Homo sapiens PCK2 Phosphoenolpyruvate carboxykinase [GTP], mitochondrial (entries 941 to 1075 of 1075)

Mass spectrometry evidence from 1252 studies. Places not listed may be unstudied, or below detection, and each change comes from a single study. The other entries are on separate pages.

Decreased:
- human cerebral organoids derived from stem cells; day 25 vs day 0 of differentiation: 1.7-fold (n=4)
- human cerebral organoids derived from stem cells; day 43 vs day 0 of differentiation: 2.1-fold (n=4)
- human cerebral organoids derived from stem cells; day 70 vs day 0 of differentiation: 2.2-fold (n=4)
- human cerebral organoids derived from stem cells; day 120 vs day 0 of differentiation: 2-fold (n=4)
- colon tissue from colorectal cancer patients; colorectal cancer tumor vs adjacent normal tissue: 1.6-fold (n=45)
- colorectal carcinoma tissue vs colorectal adenoma tissue; colorectal cancer vs adenoma: 2.5-fold (n=30)
- 10-week cortical organoids differentiated from human induced pluripotent stem cells vs human induced pluripotent stem cells (UCLiOO017-A-1 line); cortical organoids (IDMA medium) vs undifferentiated iPSCs: 22-fold (n=3)
- 10-week cortical organoids differentiated from human induced pluripotent stem cells vs human induced pluripotent stem cells (UCLiOO017-A-1 line); cortical organoids (BrainPhys medium) vs undifferentiated iPSCs: 12-fold (n=3)
- embryoid bodies differentiated from human hi12 iPSCs vs human hi12 induced pluripotent stem cells; embryoid bodies vs iPSCs: 1.5-fold (n=3)
- embryoid bodies differentiated from human H9 embryonic stem cells vs human H9 embryonic stem cells; embryoid body differentiation vs undifferentiated stem cells: 1.3-fold (n=3)
- embryoid bodies differentiated from human HS980 embryonic stem cells vs human HS980 embryonic stem cells; embryoid body differentiation vs undifferentiated stem cells: 1.3-fold (n=3)
- microdissected parenchymal regions of pancreas from pancreatic ductal adenocarcinoma patients; neoplastic parenchyma vs histologically healthy acinar parenchyma: 3.7-fold (n=9)
- human HCC827 lung adenocarcinoma cells; gefitinib-resistant HCC827/GR vs parental HCC827: 1.8-fold (n=3)
- human HCT116 colorectal cancer cells; BRG1 knockout after 8 months vs early time point: 1.6-fold (n=2)
- human HCT116 colorectal cancer cells; CSC-enriched spheroids in serum-free 3D culture vs adherent parental cells in serum-containing medium: 3.2-fold (n=3)
- human FreeStyle 293-F (HEK293) suspension cells; AAV5 triple transfection (72 h) vs mock transfection: 1.5-fold (n=3)
- mitochondria isolated from human HEK293 cells; GTPBP8 knockout vs wild type: 1.5-fold (n=3)
- human HEK293 cells; MFN2-FLAG re-expression vs MFN2 knockout: 1.9-fold (n=5)
- human HEK293T cells; chronic heat stress 39 °C for 4 days vs 37 °C, wild type: 2.2-fold (n=3)
- human HEK293T cells; chronic heat stress 39 °C for 4 days vs 37 °C, Hsp90α knockout: 1.9-fold (n=3)
- human HEK293T cells; MLN4924 vs DMSO in cysteine-free medium: 1.7-fold (n=4)
- differentiated human HepaRG hepatocyte-like cells; high-dose deoxynivalenol vs DMSO vehicle: 2.2-fold (n=4)
- hepatic progenitor cells (day 9 of differentiation) derived from human embryonic stem cells; HNF4A DNA-binding domain deletion vs wild type, at day 9: 14-fold (n=4)
- immature hepatocytes (day 16 of differentiation) derived from human embryonic stem cells; HNF4A DNA-binding domain deletion vs wild type, at day 16: 3.4-fold (n=4)
- human HT-1080 fibrosarcoma cells; elesclomol with CuCl2 vs vehicle (DMSO): 1.9-fold (n=3)
- ileal biopsies from patients with Crohn's disease; ulcer edge vs paired non-involved tissue: 2.1-fold (n=8)
- proliferative early-passage human IMR90 lung fibroblasts; Inflachromene (5 days) vs untreated: 1.9-fold (n=3)
- human hiPSC-derived Ngn2-induced neurons vs human hiPSCs; Ngn2-induced neurons (18 days) vs hiPSCs: 1.7-fold (n=2)
- human iPSC-derived NGN2-induced glial-free excitatory neurons (igNeurons) differentiated from iPSCs; day 15 vs day 9 of differentiation: 1.6-fold (n=3)
- human iPSC-derived NGN2-induced glial-free excitatory neurons (igNeurons) differentiated from iPSCs; day 21 vs day 15 of differentiation: 1.7-fold (n=3)
- human iPSC-derived NGN2-induced glial-free excitatory neurons (igNeurons) differentiated from iPSCs; day 40 neurons vs undifferentiated iPSCs: 5-fold (n=3)
- intestinal biopsies (ileum or colon) from newly diagnosed, treatment-naive patients and healthy controls; Crohn's disease vs healthy control: 2.4-fold (n=67)
- human iPSC-derived cardiomyocytes; day 60 vs day 5 of maturation, wild type: 4.4-fold (n=3)
- human Ff-I01 iPSCs differentiated into hepatocyte-like cells in 2D culture; day 11 of differentiation vs day 0 iPSCs: 1.4-fold (n=3)
- human K029A melanoma cells; chronic BRAF-inhibitor resistant vs parental, both DMSO-treated: 2.1-fold (n=3)
- lysosomes isolated by Lyso-IP from human K562 CRISPRi cells (total lysosomal extract); MYLIP knockdown vs non-targeting control: 1.4-fold (n=3)
- lysosomes isolated by Lyso-IP from human K562 CRISPRi cells (total lysosomal extract); ATP6V1E1 knockdown vs non-targeting control: 1.5-fold (n=3)
- adjacent non-tumour kidney tissue from patients with chromophobe renal cell carcinoma; chromophobe renal cell carcinoma tumour vs adjacent healthy kidney tissue: 360-fold (n=10)
- formalin-fixed paraffin-embedded kidney transplant biopsies from patients; polyomavirus BK nephropathy vs stable graft function control: 2.9-fold (n=5, technical repeats)
- iPSC-derived kidney organoids at day 25 of differentiation; hypoxia (1% O2, 48 h) then 5-day normoxic recovery vs normoxia at day 25: 1.7-fold (n=4)
- kidney organoids differentiated from human induced pluripotent stem cells; day 34 vs day 22 of differentiation: 2-fold (n=3)
- liver tissue from patients with hepatocellular carcinoma; hepatocellular carcinoma tumor vs adjacent non-tumor tissue: 4.4-fold (n=124)
- liver tissue of hepatocellular carcinoma patients; hepatocellular carcinoma tumor vs matched adjacent non-tumor tissue: 8.9-fold (n=8)
- formalin-fixed paraffin-embedded liver tissue from patients with hepatocellular carcinoma; lymphocyte-rich hepatocellular carcinoma vs adjacent normal tissue: 2.7-fold (n=13)
- immune cell-depleted cell pellets (tumor, hepatocyte and stromal cells) from liver tissue of patients with hepatocellular carcinoma; hepatocellular carcinoma tumor vs adjacent non-tumorous liver: 2.4-fold (n=29)
- RIPA-soluble protein fraction of human liver tissue; severe alcohol-related hepatitis vs healthy liver: 4.1-fold (n=11)
- RIPA-insoluble protein fraction of human liver tissue; severe alcohol-related hepatitis vs healthy liver: 2.1-fold (n=11)
- human MCF7 breast cancer cells; tamoxifen-resistant (TAMR) vs parental, both serum-starved and unstimulated: 1.7-fold (n=3)
- human MDA-MB-231 breast cancer cells; actinomycin D (18 h) vs untreated: 1.5-fold (n=5)
- human MDA-MB-231 breast cancer cells; CX-5461 (18 h) vs untreated: 1.7-fold (n=5)
- human MDA-MB-231 breast cancer cells; BMH-21 (18 h) vs untreated: 1.7-fold (n=5)
- human MDA-MB-231 triple-negative breast cancer cells; TR-57 (150 nM, 48 h) vs DMSO vehicle: 3-fold (n=11)
- human MDA-MB-231 breast cancer cells vs human MCF-10A breast epithelial cells; MDA-MB-231 triple-negative breast cancer cells vs non-tumorigenic MCF-10A cells: 3.1-fold (n=9)
- mitochondria isolated from COX4I1-knockout human MOLM-13 leukemia cells; wild-type COX4I1 cDNA vs empty vector: 1.3-fold (n=3)
- neural progenitor cells differentiated from human induced pluripotent stem cells vs human induced pluripotent stem cells; neural progenitor cells vs pluripotent stem cells: 41-fold (n=6)
- formalin-fixed paraffin-embedded pancreas tissue from people; acinar cell carcinoma vs normal: 2.9-fold (n=9)
- formalin-fixed paraffin-embedded pancreas tissue from people; pancreatoblastoma vs normal: 6.4-fold (n=9)
- formalin-fixed paraffin-embedded pancreas tissue from people; pancreatic ductal adenocarcinoma vs normal: 4.1-fold (n=9)
- formalin-fixed paraffin-embedded pancreas tissue from people; pancreatoblastoma vs acinar cell carcinoma: 1.8-fold (n=10)
- human PC3 prostate cancer cells vs human RWPE-1 benign prostate epithelial cells; PC3 prostate cancer cells vs benign RWPE-1 cells, both in MEM: 2.4-fold (n=3)
- laser-microdissected cells from formalin-fixed prostate tissue of a patient with signet ring cell carcinoma; signet ring carcinoma cells vs non-cancerous epithelial cells: 2.3-fold (n=3)
- human PSN1 pancreatic cancer cells; JNJ-64619178 plus indisulam (96 h) vs DMSO: 3.1-fold (n=8)
- human RPE1 cells arrested in G1 with palbociclib; palbociclib alone (enlarged) vs palbociclib plus Torin1 for 6 days: 1.6-fold (n=3)
- human RPE1 cells arrested in G1 with palbociclib; enlarged cells vs contact-inhibited cells, both in palbociclib for 6 days: 1.8-fold (n=3)
- human SH-SY5Y neuroblastoma cells; differentiated vs undifferentiated, wild type: 2.2-fold (n=3)
- human SK-HEP-1 hepatocellular carcinoma cells; 3D culture vs 2D culture: 1.8-fold (n=4)
- sonicate fluid from arthroplasty components removed at revision surgery from people; periprosthetic joint infection vs non-infectious arthroplasty failure: 5.4-fold (n=24)
- human pluripotent stem cells differentiating into cerebral organoids; 4 days vs 0 min of differentiation: 1.6-fold (n=4)
- human pluripotent stem cells differentiating into cerebral organoids; 8 days vs 0 min of differentiation: 1.6-fold (n=4)
- human SUM159 breast cancer cells; MZ1-resistant vs parental: 2-fold (n=4)
- postoperative abdominal drain fluid from patients after pancreatic surgery; postoperative leakage vs no leakage, day 3 after surgery: 1.9-fold (n=14)
- human TIG-3 diploid fibroblasts; hTERT and SV40 T antigen immortalized vs wild type: 1.9-fold (n=4)
- human TIG-3 diploid fibroblasts; c-Myc transformed vs hTERT/SV40 immortalized: 2-fold (n=4)
- human naive pluripotent stem cells differentiated in 2D culture toward trophectoderm; 2% DMSO vs N2B27 medium without DMSO: 1.6-fold
- human U251 glioblastoma cells under continuous temozolomide treatment; temozolomide for 21 days vs untreated: 1.8-fold (n=5)
- visceral abdominal adipose tissue of adults; severe obesity vs non-obese controls: 3.3-fold (n=16)

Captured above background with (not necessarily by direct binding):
- immunoprecipitates from human 59M ovarian cancer cells; anti-PP4C vs IgG, control shRNA: quantified only in ctrl PP4C IP (n=3)
- anti-FLAG pull-downs from human BT-12 atypical teratoid rhabdoid tumor cells; 3xFLAG-AMBRA1 pull-down vs 3xFLAG alone, both with pevonedistat: 2.6-fold (n=5)
- anti-FLAG pull-downs from human BT-16 atypical teratoid rhabdoid tumor cells; 3xFLAG-AMBRA1 pull-down vs 3xFLAG alone, both with pevonedistat: 2.4-fold (n=5)
- anti-FLAG pull-downs from human CHLA-266 atypical teratoid rhabdoid tumor cells; 3xFLAG-AMBRA1 pull-down vs 3xFLAG alone, both with pevonedistat: 3.1-fold (n=5)
- streptavidin pull-downs of BN2-labeled proteins from human cells with doxycycline-inducible APEX2-ILK; APEX2-ILK induced vs not induced: 2.2-fold (n=3)
- anti-CK1α immunoprecipitates from human cultured cells; wild-type (0 h) CK1α pull-down vs CK1α knockout: 3.3-fold (n=4)
- anti-CK1α immunoprecipitates from human cultured cells; wild-type (2 h) CK1α pull-down vs CK1α knockout: 3.4-fold (n=4)
- neutravidin pull-downs of clicked probe-labeled proteins from human epithelial cancer cells; x-alk-IAA probe with UV vs DMSO vehicle: quantified only in x-alk-IAA UV (n=4)
- anti-FLAG pull-downs from human HaCaT keratinocytes expressing FLAG-tagged dengue virus envelope protein; wild-type envelope pull-down vs control pull-down: 4.2-fold (n=3)
- anti-FLAG pull-downs from human HaCaT keratinocytes expressing FLAG-tagged dengue virus envelope protein; E273T envelope pull-down vs control pull-down: 6.1-fold (n=3)
- streptavidin pull-downs of biotinylated proteins from human HCT116 cells; BioID2-CLUH vs GFP-BioID2: 8.9-fold (n=3)
- immunoprecipitates from human HCT116 colon carcinoma cells; anti-p62 IP vs IgG IP, EGFP-overexpressing cells, bafilomycin A1: quantified only in EGFP BafA1 p62 IP (n=4)
- Strep affinity pull-downs from human HEK293T cells; TwinStrep-AMPK alpha1 pull-down vs vector control pull-down: 5.4-fold (n=3)
- streptavidin pull-downs of APEX2-biotinylated proteins from human HEK293T cells; lysosomal APEX2 (LAMP1) vs cytosolic APEX2 (NES): 2.9-fold (n=3)
- anti-His pull-downs from human HEK293T Flp-In T-REx cells after DSP cross-linking and digitonin lysis; AFG3L2 E408Q-His pull-down vs cells without His-tagged bait: 3.6-fold (n=4)
- streptavidin pull-downs of biotinylated proteins from human HEK293 T-REx cells expressing miniTurboID-V5; PRICKLE2 miniTurboID vs miniTurboID alone: 5-fold (n=5)
- streptavidin pull-downs of biotinylated proteins from human HEK293 T-REx cells expressing miniTurboID-V5; PRICKLE3 miniTurboID vs miniTurboID alone: 4.3-fold (n=5)
- RIME pull-downs from human MCF-7 cells; TRIM24 pull-down vs IgG: 2.7-fold (n=4)
- streptavidin pull-downs of biotinylated proteins from human MRC-5/hTERT lung fibroblasts expressing TurboID fusions; IRF9-TurboID vs TurboID-GFP, both with IFN-α2 for 120 min: quantified only in IRF9 120 min (n=3)
- streptavidin bead pull-downs from human ovarian cancer epithelial cell lysate; vA-202 lncRNA pull-down vs beads-only control: quantified only in vA-202 RNA (n=3)

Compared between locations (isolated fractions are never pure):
- Homo sapiens A549 cells; late vs early endosomes, infected without amphotericin B: 1.7-fold higher (n=3)
- archival FFPE triple-negative breast cancer tissue, laser-microdissected cellular neighborhoods; immune-enriched vs tumor-enriched cellular neighborhood: 1.5-fold higher (n=4)
- Homo sapiens culture medium; CAF secretome vs colorectal cancer cell secretome: 1.3-fold higher (n=9)
- Homo sapiens CD4+ T cells; membrane/organelle fraction vs cytosol, resting cells: 4.4-fold higher (n=3)
- cortical brain tissue of healthy adult humans; isolated cerebral vessels vs bulk cortical tissue: 2.1-fold higher (n=4)
- Homo sapiens; cultured fibroblasts vs cultured keratinocytes: 3.4-fold lower (n=5)
- conditioned medium of human DiFi colorectal cancer cells; supermeres vs extracellular vesicle pellet, 2D culture: quantified only in EV pellet 2D (n=3)
- conditioned medium of human DiFi colorectal cancer cells; exomeres vs extracellular vesicle pellet, 3D culture: 6.5-fold lower (n=3)
- conditioned medium of human DiFi colorectal cancer cells; supermeres vs extracellular vesicle pellet, 3D culture: quantified only in EV pellet 3D (n=3)
- Homo sapiens; embryonic stem cells vs foreskin fibroblasts: 4.1-fold higher (n=3)
- laser-capture microdissected formalin-fixed lung tissue from humans; fibroblastic foci vs IPF alveoli: 3.1-fold lower (n=12)
- Homo sapiens; foreskin fibroblasts vs H9 embryonic stem cells: 1.5-fold lower (n=3)
- Homo sapiens foreskin fibroblasts; nuclear vs cytoplasmic fraction, mock-infected: 5.9-fold lower (n=3)
- Homo sapiens; tumor cell regions vs cancer-associated fibroblast regions: 2.8-fold higher (n=3)
- Homo sapiens HEK293F cells; nuclear fraction vs cytoplasmic fraction: quantified only in cytoplasm input (n=4)
- Homo sapiens; hepatic stellate cells vs hepatocytes: 48-fold lower (n=3)
- Homo sapiens; HepG2 cells vs PH5CH hepatocytes: 41-fold higher (n=3)
- Homo sapiens; HT-29 cells vs iPSCs: 1.6-fold lower (n=3)
- Homo sapiens; HUVECs vs iPSCs: 4.2-fold lower (n=3)
- Homo sapiens; hiPS cells vs HEK293 cells, both carrying inducible KRAB-dCas9: 3.2-fold higher (n=3)
- Homo sapiens; KURAMOCHI vs OVSAHO cells: 1.6-fold lower (n=6)
- Homo sapiens; KURAMOCHI vs NIHOVCAR3 cells: 1.6-fold lower (n=6)
- Homo sapiens; KURAMOCHI vs CAOV3 cells: 2.5-fold lower (n=6)
- sorted cells of the IDH1-mutant astrocytoma-derived line LGG275 after growth factor withdrawal; CD44-negative GLAST-negative oligodendrocyte-like cells vs CD44-positive GLAST-positive astrocyte-like cells: 1.8-fold lower (n=3)
- Homo sapiens; liver sinusoidal endothelial cells vs hepatocytes: 600-fold lower (n=3)
- Homo sapiens; MCF-7 vs HEK293 cells: 17-fold higher (n=3)
- extracellular vesicles from human MDA-MB-231 breast cancer cells; MoVes vs small EVs: 2.1-fold higher (n=3)
- human neural stem cells; nucleus vs whole cell input: 3.7-fold lower (n=4)
- human neural stem cells; nucleus vs cytosol: 4.2-fold lower (n=4)
- Homo sapiens; islets vs exocrine tissue, non-pregnant: 2-fold lower (n=6)
- Homo sapiens; PC3 vs 22RV1 cells, both vehicle controls in full medium: 13-fold lower (n=2)
- Homo sapiens; regulatory T cells vs conventional CD4+ T cells: 3.5-fold higher (n=3)
- Homo sapiens; RKO cells vs iPSCs: 2.4-fold lower (n=3)
- Homo sapiens; SCC-25 cells vs HSC-6 cells: 3.1-fold higher (n=3)
- Homo sapiens; subacromial bursa vs supraspinatus tendon: 1.6-fold higher (n=7)
- Homo sapiens; fibroblast-like synoviocytes vs mesenchymal stromal cells: 4-fold lower (n=5)
- Homo sapiens trophectoderm stem cells; extracellular vesicles vs whole cell lysate: 5.1-fold lower (n=6)

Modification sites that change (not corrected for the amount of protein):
- K234 acetylation (Q16822): human HAP1 cells; HDAC3 knockout with catalytically inactive HDAC3 vs wild type: 1.6-fold higher (n=3)
- K88 acetylation (Q16822): human HAP1 cells; HDAC3 knockout with catalytically inactive HDAC3 vs wild type: 1.6-fold higher (n=3)